**MSMEG_4919, DUF3817 domain-containing protein, Mycolicibacterium smegmatis**

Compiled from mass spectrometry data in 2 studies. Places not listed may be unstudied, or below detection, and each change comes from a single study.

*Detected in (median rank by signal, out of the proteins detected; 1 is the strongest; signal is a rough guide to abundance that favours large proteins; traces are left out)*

- cultured cells — #2300 of 3900 (1 study)

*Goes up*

- Mycolicibacterium smegmatis MC2 155 cultures grown in 7H9 medium; heat shock 45 °C for 3 h vs 37 °C, wild type: 1.9× (n=3)

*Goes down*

- ribosomes purified by sucrose cushion from Mycolicibacterium smegmatis mc2155 cultured in Sauton's medium without zinc supplementation; ΔaltRP deletion vs ΔaltRP complemented with the altRP operon, zinc-limited: quantified only in complemented (n=5)